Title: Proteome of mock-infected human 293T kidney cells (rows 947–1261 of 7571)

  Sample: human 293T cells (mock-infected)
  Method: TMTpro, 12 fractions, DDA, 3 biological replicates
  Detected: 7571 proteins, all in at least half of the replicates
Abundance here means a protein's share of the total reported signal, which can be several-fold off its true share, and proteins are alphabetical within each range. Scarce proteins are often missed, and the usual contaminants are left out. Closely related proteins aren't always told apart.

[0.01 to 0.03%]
{"gene": "ACADVL", "name": "Very long-chain specific acyl-CoA dehydrogenase, mitochondrial"}
{"gene": "ACOX1", "name": "Peroxisomal acyl-coenzyme A oxidase 1"}
{"gene": "ACTR1A", "name": "Alpha-centractin"}
{"gene": "ADD1", "name": "Alpha-adducin"}
{"gene": "ADRM1", "name": "Proteasomal ubiquitin receptor ADRM1"}
{"gene": "AGL", "name": "Glycogen debranching enzyme"}
{"gene": "AK4", "name": "Adenylate kinase 4, mitochondrial"}
{"gene": "AKAP12", "name": "A-kinase anchor protein 12"}
{"gene": "ALDH3A2", "name": "Aldehyde dehydrogenase family 3 member A2"}
{"gene": "ANAPC7", "name": "Anaphase-promoting complex subunit 7"}
{"gene": "ANXA11", "name": "Annexin A11"}
{"gene": "ANXA7", "name": "Annexin A7"}
{"gene": "AP1G1", "name": "AP-1 complex subunit gamma-1"}
{"gene": "AP2A1", "name": "AP-2 complex subunit alpha-1"}
{"gene": "AP2A2", "name": "AP-2 complex subunit alpha-2"}
{"gene": "AP3B1", "name": "AP-3 complex subunit beta-1"}
{"gene": "AP3D1", "name": "AP-3 complex subunit delta-1"}
{"gene": "ARID1A", "name": "AT-rich interactive domain-containing protein 1A"}
{"gene": "ARPC1A", "name": "Actin-related protein 2/3 complex subunit 1A"}
{"gene": "ARPC3", "name": "Actin-related protein 2/3 complex subunit 3"}
{"gene": "ASPH", "name": "Aspartyl/asparaginyl beta-hydroxylase"}
{"gene": "ATP13A1", "name": "Endoplasmic reticulum transmembrane helix translocase"}
{"gene": "ATP1B1", "name": "Sodium/potassium-transporting ATPase subunit beta-1"}
{"gene": "ATP6V1B2", "name": "V-type proton ATPase subunit B, brain isoform"}
{"gene": "ATP6V1E1", "name": "V-type proton ATPase subunit E 1"}
{"gene": "ATXN10", "name": "Ataxin-10"}
{"gene": "BASP1", "name": "Brain acid soluble protein 1"}
{"gene": "BOP1", "name": "Ribosome biogenesis protein BOP1"}
{"gene": "BPNT1", "name": "3'(2'),5'-bisphosphate nucleotidase 1"}
{"gene": "BRD2", "name": "Bromodomain-containing protein 2"}
{"gene": "BZW2", "name": "eIF5-mimic protein 1"}
{"gene": "C21orf33", "name": "Glutamine amidotransferase-like class 1 domain-containing protein 3B, mitochondrial"}
{"gene": "CCAR1", "name": "Cell division cycle and apoptosis regulator protein 1"}
{"gene": "CCDC86", "name": "Coiled-coil domain-containing protein 86"}
{"gene": "CD2AP", "name": "CD2-associated protein"}
{"gene": "CDC73", "name": "Parafibromin"}
{"gene": "CDV3", "name": "Protein CDV3 homolog"}
{"gene": "CENPV", "name": "Centromere protein V"}
{"gene": "CHCHD3", "name": "MICOS complex subunit MIC19"}
{"gene": "CLTA", "name": "Clathrin light chain A"}
{"gene": "CNBP", "name": "CCHC-type zinc finger nucleic acid binding protein"}
{"gene": "COPS3", "name": "COP9 signalosome complex subunit 3"}
{"gene": "CPOX", "name": "Oxygen-dependent coproporphyrinogen-III oxidase, mitochondrial"}
{"gene": "CRNKL1", "name": "Crooked neck-like protein 1"}
{"gene": "CTNNB1", "name": "Catenin beta-1"}
{"gene": "CTR9", "name": "RNA polymerase-associated protein CTR9 homolog"}
{"gene": "CYCS", "name": "Cytochrome c"}
{"gene": "CYP51A1", "name": "Lanosterol 14-alpha demethylase"}
{"gene": "DBI", "name": "Acyl-CoA-binding protein"}
{"gene": "DDT", "name": "D-dopachrome decarboxylase"}
{"gene": "DDX10", "name": "Probable ATP-dependent RNA helicase DDX10"}
{"gene": "DDX20", "name": "Probable ATP-dependent RNA helicase DDX20"}
{"gene": "DDX24", "name": "ATP-dependent RNA helicase DDX24"}
{"gene": "DDX39B", "name": "Spliceosome RNA helicase DDX39B"}
{"gene": "DDX42", "name": "ATP-dependent RNA helicase DDX42"}
{"gene": "DDX47", "name": "Probable ATP-dependent RNA helicase DDX47"}
{"gene": "DDX56", "name": "Probable ATP-dependent RNA helicase DDX56"}
{"gene": "DHCR24", "name": "Delta(24)-sterol reductase"}
{"gene": "DNTTIP2", "name": "Deoxynucleotidyltransferase terminal-interacting protein 2"}
{"gene": "DPM1", "name": "Dolichol-phosphate mannosyltransferase subunit 1"}
{"gene": "DPP3", "name": "Dipeptidyl peptidase 3"}
{"gene": "DRG1", "name": "Developmentally-regulated GTP-binding protein 1"}
{"gene": "DYNC1LI1", "name": "Cytoplasmic dynein 1 light intermediate chain 1"}
{"gene": "EIF2A", "name": "Eukaryotic translation initiation factor 2A"}
{"gene": "EIF2AK2", "name": "Interferon-induced, double-stranded RNA-activated protein kinase"}
{"gene": "EIF3J", "name": "Eukaryotic translation initiation factor 3 subunit J"}
{"gene": "EIF4E", "name": "Eukaryotic translation initiation factor 4E"}
{"gene": "ELP1", "name": "Elongator complex protein 1"}
{"gene": "EMC1", "name": "ER membrane protein complex subunit 1"}
{"gene": "ENSA", "name": "Alpha-endosulfine"}
{"gene": "EPHX1", "name": "Epoxide hydrolase 1"}
{"gene": "ERLIN2", "name": "Erlin-2"}
{"gene": "ERP44", "name": "Endoplasmic reticulum resident protein 44"}
{"gene": "FABP5", "name": "Fatty acid-binding protein 5"}
{"gene": "FAF2", "name": "FAS-associated factor 2"}
{"gene": "FAM50A", "name": "Protein FAM50A"}
{"gene": "FARSA", "name": "Phenylalanine--tRNA ligase alpha subunit"}
{"gene": "FDFT1", "name": "Squalene synthase"}
{"gene": "FERMT2", "name": "Fermitin family homolog 2"}
{"gene": "FKBP5", "name": "Peptidyl-prolyl cis-trans isomerase FKBP5"}
{"gene": "FLII", "name": "Protein flightless-1 homolog"}
{"gene": "FN1", "name": "Fibronectin"}
{"gene": "FSCN1", "name": "Fascin"}
{"gene": "FXR1", "name": "RNA-binding protein FXR1"}
{"gene": "GAR1", "name": "H/ACA ribonucleoprotein complex subunit 1"}
{"gene": "GBF1", "name": "Golgi-specific brefeldin A-resistance guanine nucleotide exchange factor 1"}
{"gene": "GEMIN4", "name": "Gem-associated protein 4"}
{"gene": "GFPT1", "name": "Glutamine--fructose-6-phosphate aminotransferase [isomerizing] 1"}
{"gene": "GIGYF2", "name": "GRB10-interacting GYF protein 2"}
{"gene": "GLDC", "name": "Glycine dehydrogenase (decarboxylating), mitochondrial"}
{"gene": "GLUD1", "name": "Glutamate dehydrogenase 1, mitochondrial"}
{"gene": "GRB2", "name": "Growth factor receptor-bound protein 2"}
{"gene": "GRSF1", "name": "G-rich sequence factor 1"}
{"gene": "GSPT1", "name": "Eukaryotic peptide chain release factor GTP-binding subunit ERF3A"}
{"gene": "GSTM3", "name": "Glutathione S-transferase Mu 3"}
{"gene": "H1-0", "name": "Histone H1.0"}
{"gene": "HACD3", "name": "Very-long-chain (3R)-3-hydroxyacyl-CoA dehydratase 3"}
{"gene": "HBS1L", "name": "HBS1-like protein"}
{"gene": "HCCS", "name": "Holocytochrome c-type synthase"}
{"gene": "HECTD1", "name": "E3 ubiquitin-protein ligase HECTD1"}
{"gene": "HEXB", "name": "Beta-hexosaminidase subunit beta"}
{"gene": "HM13", "name": "Signal peptide peptidase"}
{"gene": "HNRNPF", "name": "Heterogeneous nuclear ribonucleoprotein F"}
{"gene": "HNRNPH2", "name": "Heterogeneous nuclear ribonucleoprotein H2"}
{"gene": "HNRNPUL1", "name": "Heterogeneous nuclear ribonucleoprotein U-like protein 1"}
{"gene": "HSD17B12", "name": "Very-long-chain 3-oxoacyl-CoA reductase"}
{"gene": "HTATSF1", "name": "17S U2 SnRNP complex component HTATSF1"}
{"gene": "IDH3B", "name": "Isocitrate dehydrogenase [NAD] subunit beta, mitochondrial"}
{"gene": "IDI1", "name": "Isopentenyl-diphosphate Delta-isomerase 1"}
{"gene": "IGF2BP2", "name": "Insulin-like growth factor 2 mRNA-binding protein 2"}
{"gene": "IK", "name": "Protein Red"}
{"gene": "IPO4", "name": "Importin-4"}
{"gene": "IPO9", "name": "Importin-9"}
{"gene": "JPT2", "name": "Jupiter microtubule associated homolog 2"}
{"gene": "KDM1A", "name": "Lysine-specific histone demethylase 1A"}
{"gene": "KIF11", "name": "Kinesin-like protein KIF11"}
{"gene": "KIFBP", "name": "KIF-binding protein"}
{"gene": "LARS2", "name": "Leucine--tRNA ligase, mitochondrial"}
{"gene": "LASP1", "name": "LIM and SH3 domain protein 1"}
{"gene": "LIG3", "name": "DNA ligase 3"}
{"gene": "LRRC40", "name": "Leucine-rich repeat-containing protein 40"}
{"gene": "LSM6", "name": "U6 snRNA-associated Sm-like protein LSm6"}
{"gene": "LSS", "name": "Lanosterol synthase"}
{"gene": "LUC7L3", "name": "Luc7-like protein 3"}
{"gene": "MAD2L1", "name": "Mitotic spindle assembly checkpoint protein MAD2A"}
{"gene": "MANF", "name": "Mesencephalic astrocyte-derived neurotrophic factor"}
{"gene": "MARCKSL1", "name": "MARCKS-related protein"}
{"gene": "MAT2B", "name": "Methionine adenosyltransferase 2 subunit beta"}
{"gene": "MCMBP", "name": "Mini-chromosome maintenance complex-binding protein"}
{"gene": "ME2", "name": "NAD-dependent malic enzyme, mitochondrial"}
{"gene": "METAP2", "name": "Methionine aminopeptidase 2"}
{"gene": "MFAP1", "name": "Microfibrillar-associated protein 1"}
{"gene": "MIA3", "name": "Transport and Golgi organization protein 1 homolog"}
{"gene": "MIX23", "name": "Protein MIX23"}
{"gene": "MLEC", "name": "Malectin"}
{"gene": "MMUT", "name": "Methylmalonyl-CoA mutase, mitochondrial"}
{"gene": "MRPL1", "name": "Large ribosomal subunit protein uL1m"}
{"gene": "MRPL11", "name": "Large ribosomal subunit protein uL11m"}
{"gene": "MRPL15", "name": "Large ribosomal subunit protein uL15m"}
{"gene": "MRPL28", "name": "Large ribosomal subunit protein bL28m"}
{"gene": "MRPL3", "name": "Large ribosomal subunit protein uL3m"}
{"gene": "MRPL39", "name": "Large ribosomal subunit protein mL39"}
{"gene": "MRPL44", "name": "Large ribosomal subunit protein mL44"}
{"gene": "MRPL45", "name": "Large ribosomal subunit protein mL45"}
{"gene": "MRPL48", "name": "Large ribosomal subunit protein mL48"}
{"gene": "MRPS23", "name": "Small ribosomal subunit protein mS23"}
{"gene": "MRPS27", "name": "Small ribosomal subunit protein mS27"}
{"gene": "MRPS7", "name": "Small ribosomal subunit protein uS7m"}
{"gene": "MTCH2", "name": "Mitochondrial carrier homolog 2"}
{"gene": "MTDH", "name": "Protein LYRIC"}
{"gene": "NANS", "name": "N-acetylneuraminate-9-phosphate synthase"}
{"gene": "NARS1", "name": "Asparagine--tRNA ligase, cytoplasmic"}
{"gene": "NCAPH", "name": "Condensin complex subunit 2"}
{"gene": "NCOA5", "name": "Nuclear receptor coactivator 5"}
{"gene": "NDUFA4", "name": "Cytochrome c oxidase subunit NDUFA4"}
{"gene": "NDUFA6", "name": "NADH dehydrogenase [ubiquinone] 1 alpha subcomplex subunit 6"}
{"gene": "NDUFA9", "name": "NADH dehydrogenase [ubiquinone] 1 alpha subcomplex subunit 9, mitochondrial"}
{"gene": "NDUFAF2", "name": "NADH dehydrogenase [ubiquinone] 1 alpha subcomplex assembly factor 2"}
{"gene": "NDUFS3", "name": "NADH dehydrogenase [ubiquinone] iron-sulfur protein 3, mitochondrial"}
{"gene": "NDUFV1", "name": "NADH dehydrogenase [ubiquinone] flavoprotein 1, mitochondrial"}
{"gene": "NES", "name": "Nestin"}
{"gene": "NHERF1", "name": "Na(+)/H(+) exchange regulatory cofactor NHE-RF1"}
{"gene": "NIP7", "name": "60S ribosome subunit biogenesis protein NIP7 homolog"}
{"gene": "NIPBL", "name": "Nipped-B-like protein"}
{"gene": "NKRF", "name": "NF-kappa-B-repressing factor"}
{"gene": "NMT1", "name": "Glycylpeptide N-tetradecanoyltransferase 1"}
{"gene": "NOL10", "name": "Nucleolar protein 10"}
{"gene": "NOL11", "name": "Nucleolar protein 11"}
{"gene": "NOL6", "name": "Nucleolar protein 6"}
{"gene": "NRDC", "name": "Nardilysin"}
{"gene": "NSDHL", "name": "Sterol-4-alpha-carboxylate 3-dehydrogenase, decarboxylating"}
{"gene": "NUCKS1", "name": "Nuclear ubiquitous casein and cyclin-dependent kinase substrate 1"}
{"gene": "NUP107", "name": "Nuclear pore complex protein Nup107"}
{"gene": "NUP188", "name": "Nucleoporin NUP188"}
{"gene": "NUP50", "name": "Nuclear pore complex protein Nup50"}
{"gene": "NUP62", "name": "Nuclear pore glycoprotein p62"}
{"gene": "NUP85", "name": "Nuclear pore complex protein Nup85"}
{"gene": "OGDH", "name": "2-oxoglutarate dehydrogenase complex component E1"}
{"gene": "OGT", "name": "UDP-N-acetylglucosamine--peptide N-acetylglucosaminyltransferase 110 kDa subunit"}
{"gene": "OPA1", "name": "Dynamin-like GTPase OPA1, mitochondrial"}
{"gene": "OTUB1", "name": "Ubiquitin thioesterase OTUB1"}
{"gene": "P3H1", "name": "Prolyl 3-hydroxylase 1"}
{"gene": "PABPN1", "name": "Polyadenylate-binding protein 2"}
{"gene": "PACSIN2", "name": "Protein kinase C and casein kinase substrate in neurons protein 2"}
{"gene": "PBRM1", "name": "Protein polybromo-1"}
{"gene": "PCBP2", "name": "Poly(rC)-binding protein 2"}
{"gene": "PCNP", "name": "PEST proteolytic signal-containing nuclear protein"}
{"gene": "PCYOX1", "name": "Prenylcysteine oxidase 1"}
{"gene": "PDCD5", "name": "Programmed cell death protein 5"}
{"gene": "PDLIM5", "name": "PDZ and LIM domain protein 5"}
{"gene": "PGM2", "name": "Phosphopentomutase"}
{"gene": "PGRMC1", "name": "Membrane-associated progesterone receptor component 1"}
{"gene": "PHF3", "name": "PHD finger protein 3"}
{"gene": "PHF6", "name": "PHD finger protein 6"}
{"gene": "PICALM", "name": "Phosphatidylinositol-binding clathrin assembly protein"}
{"gene": "PLRG1", "name": "Pleiotropic regulator 1"}
{"gene": "PNP", "name": "Purine nucleoside phosphorylase"}
{"gene": "POLDIP2", "name": "Polymerase delta-interacting protein 2"}
{"gene": "POLDIP3", "name": "Polymerase delta-interacting protein 3"}
{"gene": "PPAN", "name": "Suppressor of SWI4 1 homolog"}
{"gene": "PPP6C", "name": "Serine/threonine-protein phosphatase 6 catalytic subunit"}
{"gene": "PRDX5", "name": "Peroxiredoxin-5, mitochondrial"}
{"gene": "PREP", "name": "Prolyl endopeptidase"}
{"gene": "PRPF3", "name": "U4/U6 small nuclear ribonucleoprotein Prp3"}
{"gene": "PRPF31", "name": "U4/U6 small nuclear ribonucleoprotein Prp31"}
{"gene": "PRPF4", "name": "U4/U6 small nuclear ribonucleoprotein Prp4"}
{"gene": "PRPS1", "name": "Ribose-phosphate pyrophosphokinase 1"}
{"gene": "PSMA5", "name": "Proteasome subunit alpha type-5"}
{"gene": "PSMB3", "name": "Proteasome subunit beta type-3"}
{"gene": "PSMB7", "name": "Proteasome subunit beta type-7"}
{"gene": "PSMD10", "name": "26S proteasome non-ATPase regulatory subunit 10"}
{"gene": "PSME1", "name": "Proteasome activator complex subunit 1"}
{"gene": "PTPN1", "name": "Tyrosine-protein phosphatase non-receptor type 1"}
{"gene": "PUM3", "name": "Pumilio homolog 3"}
{"gene": "PYCR2", "name": "Pyrroline-5-carboxylate reductase 2"}
{"gene": "PYGB", "name": "Glycogen phosphorylase, brain form"}
{"gene": "RAB10", "name": "Ras-related protein Rab-10"}
{"gene": "RAB1B", "name": "Ras-related protein Rab-1B"}
{"gene": "RAB3GAP2", "name": "Rab3 GTPase-activating protein non-catalytic subunit"}
{"gene": "RAB5C", "name": "Ras-related protein Rab-5C"}
{"gene": "RAC1", "name": "Ras-related C3 botulinum toxin substrate 1"}
{"gene": "RALA", "name": "Ras-related protein Ral-A"}
{"gene": "RAP1B", "name": "Ras-related protein Rap-1b"}
{"gene": "RBBP4", "name": "Histone-binding protein RBBP4"}
{"gene": "RBM10", "name": "RNA-binding protein 10"}
{"gene": "RBM15", "name": "RNA-binding protein 15"}
{"gene": "RBM26", "name": "RNA-binding protein 26"}
{"gene": "RCL1", "name": "RNA 3'-terminal phosphate cyclase-like protein"}
{"gene": "RDH11", "name": "Retinol dehydrogenase 11"}
{"gene": "REXO4", "name": "RNA exonuclease 4"}
{"gene": "RFC1", "name": "Replication factor C subunit 1"}
{"gene": "RFC3", "name": "Replication factor C subunit 3"}
{"gene": "RFC5", "name": "Replication factor C subunit 5"}
{"gene": "RHOA", "name": "Transforming protein RhoA"}
{"gene": "RNF40", "name": "E3 ubiquitin-protein ligase BRE1B"}
{"gene": "RNH1", "name": "Ribonuclease inhibitor"}
{"gene": "RNPEP", "name": "Aminopeptidase B"}
{"gene": "RPA2", "name": "Replication protein A 32 kDa subunit"}
{"gene": "RPAP3", "name": "RNA polymerase II-associated protein 3"}
{"gene": "RPL29", "name": "Large ribosomal subunit protein eL29"}
{"gene": "RPL36A", "name": "Large ribosomal subunit protein eL42"}
{"gene": "RPS26", "name": "Small ribosomal subunit protein eS26"}
{"gene": "RTN4", "name": "Reticulon-4"}
{"gene": "RTRAF", "name": "RNA transcription, translation and transport factor protein"}
{"gene": "S100A13", "name": "Protein S100-A13"}
{"gene": "SACM1L", "name": "Phosphatidylinositol-3-phosphatase SAC1"}
{"gene": "SART1", "name": "U4/U6.U5 tri-snRNP-associated protein 1"}
{"gene": "SDF4", "name": "45 kDa calcium-binding protein"}
{"gene": "SEC22B", "name": "Vesicle-trafficking protein SEC22b"}
{"gene": "SEPTIN2", "name": "Septin-2"}
{"gene": "SEPTIN9", "name": "Septin-9"}
{"gene": "SF1", "name": "Splicing factor 1"}
{"gene": "SIN3A", "name": "Paired amphipathic helix protein Sin3a"}
{"gene": "SLC25A1", "name": "Tricarboxylate transport protein, mitochondrial"}
{"gene": "SLC25A4", "name": "ADP/ATP translocase 1"}
{"gene": "SLFN11", "name": "Schlafen family member 11"}
{"gene": "SLIRP", "name": "SRA stem-loop-interacting RNA-binding protein, mitochondrial"}
{"gene": "SMAP", "name": "Small acidic protein"}
{"gene": "SMARCC1", "name": "SWI/SNF complex subunit SMARCC1"}
{"gene": "SMARCC2", "name": "SWI/SNF complex subunit SMARCC2"}
{"gene": "SMCHD1", "name": "Structural maintenance of chromosomes flexible hinge domain-containing protein 1"}
{"gene": "SNRNP40", "name": "U5 small nuclear ribonucleoprotein 40 kDa protein"}
{"gene": "SNRPB", "name": "Small nuclear ribonucleoprotein-associated proteins B and B'"}
{"gene": "SNRPF", "name": "Small nuclear ribonucleoprotein F"}
{"gene": "SNU13", "name": "NHP2-like protein 1"}
{"gene": "SNX5", "name": "Sorting nexin-5"}
{"gene": "SPAG9", "name": "C-Jun-amino-terminal kinase-interacting protein 4"}
{"gene": "SPCS1", "name": "Signal peptidase complex subunit 1"}
{"gene": "SPEN", "name": "Msx2-interacting protein"}
{"gene": "SPTLC1", "name": "Serine palmitoyltransferase 1"}
{"gene": "SRP54", "name": "Signal recognition particle subunit SRP54"}
{"gene": "SRSF5", "name": "Serine/arginine-rich splicing factor 5"}
{"gene": "SSR4", "name": "Translocon-associated protein subunit delta"}
{"gene": "STAT1", "name": "Signal transducer and activator of transcription 1-alpha/beta"}
{"gene": "STOML2", "name": "Stomatin-like protein 2, mitochondrial"}
{"gene": "STT3A", "name": "Dolichyl-diphosphooligosaccharide--protein glycosyltransferase subunit STT3A"}
{"gene": "STT3B", "name": "Dolichyl-diphosphooligosaccharide--protein glycosyltransferase subunit STT3B"}
{"gene": "SUCLG2", "name": "Succinate--CoA ligase [GDP-forming] subunit beta, mitochondrial"}
{"gene": "SUGP2", "name": "SURP and G-patch domain-containing protein 2"}
{"gene": "SUPT5H", "name": "Transcription elongation factor SPT5"}
{"gene": "SYAP1", "name": "Synapse-associated protein 1"}
{"gene": "SYMPK", "name": "Symplekin"}
{"gene": "TAF15", "name": "TATA-binding protein-associated factor 2N"}
{"gene": "TARDBP", "name": "TAR DNA-binding protein 43"}
{"gene": "TBL2", "name": "Transducin beta-like protein 2"}
{"gene": "THOC1", "name": "THO complex subunit 1"}
{"gene": "THUMPD1", "name": "THUMP domain-containing protein 1"}
{"gene": "TIMM44", "name": "Mitochondrial import inner membrane translocase subunit TIM44"}
{"gene": "TMA7", "name": "Translation machinery-associated protein 7"}
{"gene": "TMED10", "name": "Transmembrane emp24 domain-containing protein 10"}
{"gene": "TMEM109", "name": "Voltage-gated monoatomic cation channel TMEM109"}
{"gene": "TMEM214", "name": "Transmembrane protein 214"}
{"gene": "TMEM33", "name": "Transmembrane protein 33"}
{"gene": "TMX1", "name": "Thioredoxin-related transmembrane protein 1"}
{"gene": "TPX2", "name": "Targeting protein for Xklp2"}
{"gene": "TRIM25", "name": "E3 ubiquitin/ISG15 ligase TRIM25"}
{"gene": "TTLL12", "name": "Tubulin--tyrosine ligase-like protein 12"}
{"gene": "TXLNA", "name": "Alpha-taxilin"}
{"gene": "TXNDC12", "name": "Thioredoxin domain-containing protein 12"}
{"gene": "UBA6", "name": "Ubiquitin-like modifier-activating enzyme 6"}
{"gene": "UBE2I", "name": "SUMO-conjugating enzyme UBC9"}
{"gene": "UBE2V1", "name": "Ubiquitin-conjugating enzyme E2 variant 1"}
{"gene": "UBXN1", "name": "UBX domain-containing protein 1"}
{"gene": "USO1", "name": "General vesicular transport factor p115"}
{"gene": "UTP14A", "name": "U3 small nucleolar RNA-associated protein 14 homolog A"}
{"gene": "UTP15", "name": "U3 small nucleolar RNA-associated protein 15 homolog"}
{"gene": "UTP6", "name": "U3 small nucleolar RNA-associated protein 6 homolog"}
{"gene": "VPS26A", "name": "Vacuolar protein sorting-associated protein 26A"}
{"gene": "WBP11", "name": "WW domain-binding protein 11"}
{"gene": "WDHD1", "name": "WD repeat and HMG-box DNA-binding protein 1"}
{"gene": "WDR33", "name": "pre-mRNA 3' end processing protein WDR33"}
{"gene": "WDR75", "name": "WD repeat-containing protein 75"}
{"gene": "YLPM1", "name": "YLP motif-containing protein 1"}
{"gene": "YWHAB", "name": "14-3-3 protein beta/alpha"}
{"gene": "ZC3H14", "name": "Zinc finger CCCH domain-containing protein 14"}